# NCU04448, T-complex protein 1 subunit alpha, Neurospora crassa

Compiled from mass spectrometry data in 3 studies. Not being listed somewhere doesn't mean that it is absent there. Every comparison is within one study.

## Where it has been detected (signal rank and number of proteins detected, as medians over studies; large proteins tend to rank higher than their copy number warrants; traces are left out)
  mycelium | rank 240 of 3600 (1 study)
  conidia | rank 360 of 3600 (1 study)
  cultured cells | rank 420 of 3200 (2 studies, 230 to 610)